Title: Pseudomonas putida PP_2206 (Peptidase, U32 family) [Q88KT3]

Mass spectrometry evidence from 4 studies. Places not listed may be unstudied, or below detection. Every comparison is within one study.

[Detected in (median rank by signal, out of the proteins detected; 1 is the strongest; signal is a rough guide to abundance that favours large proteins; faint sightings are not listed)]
  cultured cells — #1100 of 1800 (4 studies, 820 to 1300)

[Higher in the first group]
  glucose with acetate vs glucose alone [Pseudomonas putida KT2440 wild-type strain cultures]: 2.5× (n=3)
  evolved strain LSM1 vs parental strain JE3692, both in glucose minimal medium [cells of engineered Pseudomonas putida KT2440 strains]: 1.8× (n=4)

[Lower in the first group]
  48 h vs 8 h in tubes [Pseudomonas putida KT2440 engineered strain 2595]: 3.6× (n=3)